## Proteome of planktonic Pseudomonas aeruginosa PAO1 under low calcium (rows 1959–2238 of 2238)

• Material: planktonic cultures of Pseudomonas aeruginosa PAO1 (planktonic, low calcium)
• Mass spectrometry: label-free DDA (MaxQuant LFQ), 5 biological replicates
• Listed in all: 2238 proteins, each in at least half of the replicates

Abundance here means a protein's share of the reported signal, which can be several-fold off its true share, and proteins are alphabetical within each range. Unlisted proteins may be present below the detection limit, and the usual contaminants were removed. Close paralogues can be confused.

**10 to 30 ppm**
aat (Leucyl/phenylalanyl-tRNA--protein transferase) [Q9I0M1]; algH (UPF0301 protein AlgH) [Q9RQ16]; amgS (histidine kinase) [Q9HTZ0]; anmK (Anhydro-N-acetylmuramic acid kinase) [Q9I5Q5]; arnB (UDP-4-amino-4-deoxy-L-arabinose--oxoglutarate aminotransferase) [Q9HY65]; aroP1 (Aromatic amino acid transport protein AroP1) [Q9HZK5]; atuR (Repressor of atu genes) [Q9HZW2]; bioC (Malonyl-[acyl-carrier protein] O-methyltransferase) [Q9I615]; bkdA2 (2-oxoisovalerate dehydrogenase subunit beta) [Q9I1M1]; blc (Outer membrane lipoprotein Blc) [Q9HU76].
brlR (Transcriptional regulator BrlR) [Q9HUT5]; calB (Probable coniferyl aldehyde dehydrogenase) [Q9I6C8]; carR (Response regulator protein CarR) [Q9I0I1]; cheB3 (Protein-glutamate methylesterase/protein-glutamine glutaminase 3) [Q9HXT8]; cioA (Cyanide insensitive terminal oxidase) [G3XCW8]; cobL (Precorrin-6Y C(5,15)-methyltransferase [decarboxylating]) [Q9HZU0]; cobW (Zinc chaperone CobW) [Q9HZQ2]; creB (Two-component response regulator CreB) [Q9I655]; csd (Probable cysteine desulfurase) [Q9HXX3]; czcB (Resistance-Nodulation-Cell Division (RND) divalent metal cation efflux membrane fusion protein CzcB) [Q9I0W1].
dgt2 (Deoxyguanosinetriphosphate triphosphohydrolase-like protein) [Q9HZG5]; dusB (tRNA-dihydrouridine synthase B) [Q9HUW1]; estX (EstX) [Q9I2W8]; eutB (Ethanolamine ammonia-lyase large subunit) [Q9HX03]; fha1 (Fha1) [Q9I751]; flgD (Basal-body rod modification protein FlgD) [Q9I4Q0]; fliI (Flagellum-specific ATP synthase) [Q9I4N1]; ftsQ (Cell division protein FtsQ) [G3XDA7]; glmR (GlmR transcriptional regulator) [Q9HT24]; glnD (Bifunctional uridylyltransferase/uridylyl-removing enzyme) [Q9Z9H0].
glpF (Glycerol uptake facilitator protein) [Q51389]; glpT (Glycerol-3-phosphate transporter) [Q9HTV5]; hemD (Uroporphyrinogen-III synthase) [P48246]; ldhA (D-lactate dehydrogenase (Fermentative)) [Q9I530]; liuD (Biotin carboxylase) [Q9I299]; lpxH (UDP-2,3-diacylglucosamine hydrolase) [Q9I2V0]; metE (5-methyltetrahydropteroyltriglutamate--homocysteine methyltransferase) [P57703]; mmsA (Methylmalonate-semialdehyde dehydrogenase [acylating]) [P28810]; moaD (Molybdopterin synthase sulfur carrier subunit) [Q9HX96]; morA (cyclic-guanylate-specific phosphodiesterase) [Q9HVI8].
opdP (Glycine-glutamate dipeptide porin OpdP) [Q9HVS0]; PA0073 (Probable ATP-binding component of ABC transporter) [Q9I759]; PA0076 (Type VI secretion system-associated protein TagF) [Q9I756]; PA0127 (Water stress and hypersensitive response domain-containing protein) [Q9I705]; PA0159 (Probable transcriptional regulator) [Q9I6X3]; PA0193 (TauD/TfdA-like domain-containing protein) [Q9I6U1]; PA0236 (Probable transcriptional regulator) [Q9I6Q2]; PA0305 (Penicillin acylase family protein) [Q9I6I6]; PA0344 (G domain-containing protein) [Q9I6E9]; PA0358 (Phospholipid/glycerol acyltransferase domain-containing protein) [Q9I6D6].
PA0361 (Glutathione hydrolase proenzyme) [Q9I6D3]; PA0391 (Dynamin N-terminal domain-containing protein) [Q9I6A4]; PA0446 (CoA transferase) [Q9I672]; PA0459 (Probable ClpA/B protease ATP binding subunit) [Q9I659]; PA0534 (FAD dependent oxidoreductase domain-containing protein) [Q9I602]; PA0536 (TPM domain-containing protein) [Q9I600]; PA0549 (Uncharacterized protein) [Q9I5Y7]; PA0550 (Xylose isomerase-like TIM barrel domain-containing protein) [Q9I5Y6]; PA0599 (DUF3530 family protein) [Q9I5T9]; PA0601 (Probable two-component response regulator) [Q9I5T7].
PA0620 (Probable bacteriophage protein) [G3XD71]; PA0658 (Probable short-chain dehydrogenase) [Q9I5R3]; PA0663 (Uncharacterized protein) [Q9I5Q8]; PA0667 (LysM domain-containing protein) [Q9I5Q4]; PA0729 (Type II toxin-antitoxin system RelE/ParE family toxin) [Q9I5J9]; PA0756 (Probable two-component response regulator) [Q9I5H3]; PA0859 (DSBA-like thioredoxin domain-containing protein) [Q9I582]; PA0920 (Phosphatidylglycerol lysyltransferase) [Q9I537]; PA1015 (HTH-type transcriptional repressor AllR) [Q9I4V8]; PA1023 (Probable short-chain dehydrogenase) [Q9I4V1].
PA1046 (Beta-agarase) [Q9I4S8]; PA1052 (Glycerate kinase) [Q9I4S2]; PA1062 (N-acetyltransferase domain-containing protein) [Q9I4R2]; PA1066 (Probable short-chain dehydrogenase) [Q9I4Q8]; PA1089 (phosphoserine phosphatase) [Q9I4P0]; PA1157 (Probable two-component response regulator) [Q9I4I0]; PA1226 (Probable transcriptional regulator) [Q9I4B2]; PA1315 (Probable transcriptional regulator) [Q9I429]; PA1365 (Probable siderophore receptor) [Q9I3X9]; PA1369 (Uncharacterized protein) [Q9I3X5].
PA1397 (Probable two-component response regulator) [Q9I3U7]; PA1429 (Probable cation-transporting P-type ATPase) [Q9I3R5]; PA1549 (Probable cation-transporting P-type ATPase) [Q9I3G8]; PA1594 (Thioesterase domain-containing protein) [Q9I3C7]; PA1640 (PNPLA domain-containing protein) [Q9I385]; PA1662 (Probable ClpA/B-type protease) [Q9I363]; PA1741 (GST N-terminal domain-containing protein) [Q9I2Z6]; PA1831 (Histidine phosphatase family protein) [Q9I2R4]; PA2020 (Probable transcriptional regulator) [G3XCU9]; PA2196 (Probable transcriptional regulator) [Q9I1S1].
PA2264 (Gluconate 2-dehydrogenase subunit 3 family protein) [Q9I1K9]; PA2345 (FAD/NAD(P)-binding domain-containing protein) [Q9I1D3]; PA2411 (Probable thioesterase) [Q9I170]; PA2449 (HTH-type transcriptional regulatory protein TyrR) [Q9I133]; PA2450 (Secreted protein) [Q9I132]; PA2502 (Protein kinase domain-containing protein) [Q9I0Y0]; PA2503 (SMI1/KNR4 family protein) [Q9I0X9]; PA2525 (Probable outer membrane protein) [Q9I0V8]; PA2554 (Probable short-chain dehydrogenase) [Q9I0T0]; PA2609 (Glycosyl transferase family 3 N-terminal domain-containing protein) [Q9I0M9].
PA2727 (Protein kinase domain-containing protein) [Q9I0B5]; PA2745 (Probable hydrolase) [Q9I098]; PA2802 (Probable transcriptional regulator) [Q9I041]; PA2821 (Probable glutathione S-transferase) [Q9I022]; PA2857 (Probable ATP-binding component of ABC transporter) [Q9HZY7]; PA2895 (Anti-sigma factor SbrR) [Q9HZV2]; PA2902 (Solute-binding protein family 3/N-terminal domain-containing protein) [Q9HZU5]; PA2917 (Probable transcriptional regulator) [Q9HZT0]; PA2949 (Probable lipase) [G3XCU7]; PA2954 (DUF1285 domain-containing protein) [Q9HZP4].
PA2955 (DUF4823 domain-containing protein) [Q9HZP3]; PA3018 (Uncharacterized protein) [Q9HZI8]; PA3075 (DUF7939 domain-containing protein) [Q9HZD3]; PA3087 (Calcineurin-like phosphoesterase domain-containing protein) [Q9HZC1]; PA3119 (Methyltransferase type 11 domain-containing protein) [G3XCZ7]; PA3127 (Bleomycin resistance protein) [Q9HZ97]; PA3130 (Acyl-CoA thioesterase) [Q9HZ94]; PA3135 (Probable transcriptional regulator) [Q9HZ90]; PA3259 (Sel1 repeat family protein) [Q9HYY1]; PA3285 (Probable sigma-70 factor, ECF subfamily) [Q9HYV8].
PA3310 (Phosphoethanolamine transferase EptA) [Q9HYT4]; PA3345 (HPt domain-containing protein) [Q9HYQ0]; PA3469 (Bacterial bifunctional deaminase-reductase C-terminal domain-containing protein) [Q9HYD7]; PA3526 (Probable outer membrane protein) [Q9HY83]; PA3580 (Cys-tRNA(Pro)/Cys-tRNA(Cys) deacylase) [G3XCT4]; PA3615 (AMP nucleosidase) [Q9HY11]; PA3668 (Fe-S metabolism associated domain-containing protein) [Q9HXX2]; PA3670 (Uncharacterized protein) [Q9HXX0]; PA3672 (Probable ATP-binding component of ABC transporter) [Q9HXW8]; PA3696 (TIGR00266 family protein) [Q9HXU4].
PA3697 (Flavohemoglobin expression-modulating QEGLA motif protein) [Q9HXU3]; PA3699 (Probable transcriptional regulator) [Q9HXU1]; PA3715 (Multidrug ABC transporter ATPase) [Q9HXS6]; PA3754 (Nudix hydrolase domain-containing protein) [Q9HXP1]; PA3765 (DUF2239 family protein) [Q9HXN0]; PA3919 (PIN domain-containing protein) [Q9HX94]; PA3941 (HAD family hydrolase) [Q9HX75]; PA3978 (Sel1 repeat family protein) [G3XD26]; PA4062 (Uncharacterized protein) [Q9HWW6]; PA4063 (DUF2796 domain-containing protein) [Q9HWW5].
PA4118 (Periplasmic protein-like protein) [G3XD59]; PA4291 (Beta-ketoadipyl CoA thiolase) [Q9HWA9]; PA4320 (Protein-glutamine gamma-glutamyltransferase-like C-terminal domain-containing protein) [Q9HW81]; PA4321 (DUF4350 domain-containing protein) [Q9HW80]; PA4361 (Probable oxidoreductase) [Q9HW40]; PA4396 (Probable two-component response regulator) [Q9HW10]; PA4478 (dTTP/UTP pyrophosphatase) [Q9HVU3]; PA4486 (Carboxymuconolactone decarboxylase-like domain-containing protein) [Q9HVT5]; PA4496 (Probable binding protein component of ABC transporter) [Q9HVS5]; PA4504 (Probable permease of ABC transporter) [Q9HVR7].
PA4513 (Probable oxidoreductase) [Q9HVQ8]; PA4518 (VOC domain-containing protein) [Q9HVQ4]; PA4657 (Renalase) [Q9HVD5]; PA4659 (Probable transcriptional regulator) [Q9HVD3]; PA4786 (Probable short-chain dehydrogenase) [Q9HV22]; PA4792 (GP-PDE domain-containing protein) [Q9HV16]; PA5008 (Heptose kinase) [G3XD48]; PA5047 (Peptidase M48 domain-containing protein) [Q9HUD2]; PA5071 (Ribosomal RNA small subunit methyltransferase E) [Q9HUB2]; PA5123 (DUF4124 domain-containing protein) [Q9HU61].
PA5208 (TIGR00153 family protein) [Q9HTY2]; PA5220 (Uncharacterized protein) [Q9HTX0]; PA5234 (Probable oxidoreductase) [Q9HTV6]; PA5251 (Small-conductance mechanosensitive channel) [Q9HTU3]; PA5376 (Probable ATP-binding component of ABC transporter) [Q9HTI8]; PA5404 (Uncharacterized protein) [Q9HTG0]; PA5456 (Glycosyltransferase) [Q9HTB4]; PA5484 (histidine kinase) [Q9HT87]; PA5518 (Probable potassium efflux transporter) [Q9HT55]; PA5524 (2,3-dihydroxy-2,3-dihydro-p-cumate dehydrogenase) [Q9HT49].
PA5533 (NADH:ubiquinone oxidoreductase) [Q9HT41]; pabB (aminodeoxychorismate synthase) [Q9I2Y1]; pabC (Aminodeoxychorismate lyase) [Q9HZN6]; parS (histidine kinase) [Q9I2U4]; phhR (HTH-type transcriptional regulatory protein TyrR) [Q9I572]; pilS (Sensor protein kinase PilS) [P33639]; plpD (Patatin-like protein, PlpD) [Q9HYQ6]; ppgL (Periplasmic gluconolactonase, PpgL) [Q9HWH7]; pprB (Two-component response regulator PprB) [Q9HWA4]; pqsH (2-heptyl-3-hydroxy-4(1H)-quinolone synthase) [Q9I0Q0].
pscB (Type III export apparatus protein) [Q9I320]; pscC (Type 3 secretion system secretin) [Q9I319]; pstA (Phosphate transport system permease protein PstA) [Q9HTJ5]; ptsH (Phosphocarrier protein HPr) [Q9HVV2]; rbsK (Ribokinase) [Q9I2F4]; recF (DNA replication and repair protein RecF) [Q9I7C3]; rlmF (Ribosomal RNA large subunit methyltransferase F) [Q9HXG4]; rmuC (DNA recombination protein RmuC homolog) [Q9I4U3]; rnfC (Ion-translocating oxidoreductase complex subunit C) [Q9HYB8]; rodA (Peptidoglycan glycosyltransferase MrdB) [G3XD88].
roxS (histidine kinase) [Q9HVS7]; rubA1 (Rubredoxin-1) [Q9HTK7]; sbcC (Nuclease SbcCD subunit C) [Q9HWB8]; selB (Selenocysteine-specific elongation factor) [Q9HV02]; spuG (Polyamine transport protein PotH) [Q9I6I8]; thiL (Thiamine-monophosphate kinase) [Q9HWX7]; tse3 (Peptidoglycan muramidase Tse3) [Q9HYC5]; ubiX (Flavin prenyltransferase UbiX) [Q9HX08]; uppP (Undecaprenyl-diphosphatase) [Q9I2E5]; xerD (Tyrosine recombinase XerD) [Q9HXQ6].

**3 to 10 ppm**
acsA2 (Acetyl-coenzyme A synthetase 2) [Q9HV66]; ampG (AmpG) [G3XCT7]; arnA (Bifunctional polymyxin resistance protein ArnA) [Q9HY63]; cbrA (histidine kinase) [Q9HV74]; cyoB (Cytochrome bo(3) ubiquinol oxidase subunit 1) [Q9I426]; dauR (Transcriptional regulator DauR) [Q9HXE2]; desA (Delta-9 fatty acid desaturase, DesA) [Q9I6K4]; earP (Protein-arginine rhamnosyltransferase) [Q9HZZ1]; fadD2 (Long-chain-fatty-acid--CoA ligase) [Q9HYU3]; hchA (Protein/nucleic acid deglycase HchA) [Q9I4K0]; hmp (Flavohemoprotein) [Q9I0H4]; hutG (N-formylglutamate deformylase) [Q9HU92]; ivy (Inhibitor of vertebrate lysozyme) [Q9HXB1]; kup (Probable potassium transport system protein Kup) [Q9I540]; mltB1 (Soluble and membrane-bound lytic transglycosylase) [Q9HVX3]; ntrC (DNA-binding transcriptional regulator NtrC) [Q9HU59]; PA0012 (PilZ domain-containing protein) [Q9I7B4]; PA0125 (Ribbon-helix-helix protein CopG domain-containing protein) [Q9I707]; PA0250 (CBS domain-containing protein) [Q9I6N9]; PA0657 (Uncharacterized AAA domain-containing protein ycf46) [Q9I5R4]; PA0744 (3-hydroxyisobutyryl-CoA hydrolase) [Q9I5I5]; PA0746 (Cyclohexane-1-carbonyl-CoA dehydrogenase) [Q9I5I3]; PA0799 (Probable helicase) [Q9I5D9]; PA0851 (Tryptophan synthase beta chain-like PALP domain-containing protein) [Q9I590].
PA1160 (Uncharacterized protein) [Q9I4H7]; PA1344 (Probable short-chain dehydrogenase) [Q9I400]; PA1570 (Probable transcriptional regulator) [Q9I3E7]; PA1611 (Sensory/regulatory protein RpfC) [Q9I3B1]; PA2018 (Efflux pump membrane transporter) [G3XCW2]; PA2116 (Putative hydro-lyase PA2116) [Q9I1Z9]; PA2406 (Periplasmic protein) [Q9I175]; PA2523 (Probable two-component response regulator) [G3XD16]; PA2542 (Translocation and assembly module TamB C-terminal domain-containing protein) [Q9I0U2]; PA2543 (Translocation and assembly module subunit TamA) [Q9I0U1]; PA2567 (Cyclic di-GMP phosphodiesterase PA2567) [Q9I0R8]; PA2594 (Putative aliphatic sulfonates-binding protein) [Q9I0P3]; PA2601 (Probable transcriptional regulator) [Q9I0N6]; PA2729 (Uncharacterized protein) [Q9I0B3]; PA2815 (Acyl-coenzyme A dehydrogenase) [Q9I028]; PA2829 (Uncharacterized protein) [Q9I014]; PA3035 (Probable glutathione S-transferase) [Q9HZH3]; PA3052 (Uncharacterized protein) [Q9HZF6]; PA3074 (VWFA domain-containing protein) [Q9HZD4]; PA3079 (SSD domain-containing protein) [Q9HZC9]; PA3331 (Cytochrome P450) [Q9HYR4]; PA3535 (Probable serine protease) [Q9HY75]; PA3733 (CoA transferase) [Q9HXQ9]; PA3795 (Probable oxidoreductase) [Q9HXK2].
PA3923 (DUF1302 domain-containing protein) [Q9HX90]; PA3938 (Probable periplasmic taurine-binding protein) [Q9HX78]; PA3961 (Probable ATP-dependent helicase) [Q9HX55]; PA4129 (DUF934 domain-containing protein) [Q9HWQ2]; PA4130 (Probable sulfite or nitrite reductase) [Q9HWQ1]; PA4323 (DUF58 domain-containing protein) [Q9HW78]; PA4374 (Probable Resistance-Nodulation-Cell Division (RND) efflux membrane fusion protein) [Q9HW28]; PA5048 (Probable nuclease) [Q9HUD1]; PA5082 (Probable binding protein component of ABC transporter) [Q9HUA1]; PA5149 (Oxidoreductase) [Q9HU35]; PA5313 (Probable pyridoxal-dependent aminotransferase) [Q9HTP1]; PA5455 (Glycosyltransferase) [Q9HTB5]; PA5464 (Uncharacterized protein) [Q9HTA6]; PA5506 (HTH rpiR-type domain-containing protein) [Q9HT67]; PA5545 (C4-dicarboxylate ABC transporter) [Q9HT29]; PA5547 (HAD-IB family hydrolase) [Q9HT27]; phr (Deoxyribodipyrimidine photo-lyase) [Q9HVD2]; pslA (PslA) [Q9I1N8]; pslH (PslH) [Q9I1N1]; pslJ (PslJ) [Q9I1M9]; recN (DNA repair protein RecN) [Q9HV41]; rhlI (Acyl-homoserine-lactone synthase) [P54291]; rluE (Ribosomal large subunit pseudouridine synthase E) [Q9HX48]; rsmJ (Ribosomal RNA small subunit methyltransferase J) [Q9HXW0].
sdhE (FAD assembly factor SdhE) [Q9I5G9]; tssF1 (Type VI secretion system component TssF1) [Q9I744]; ureC (Urease subunit alpha) [Q9HUU5]; wspD (Chemotaxis protein CheW) [Q9HXT6]; wspE (Chemotaxis protein CheA) [Q9HXT7].

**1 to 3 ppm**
aceK (Isocitrate dehydrogenase kinase/phosphatase) [Q9I3W8]; PA1402 (O-methyltransferase) [Q9I3U2].

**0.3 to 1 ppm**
ambE (AMB antimetabolite synthetase AmbE) [Q9I1H3].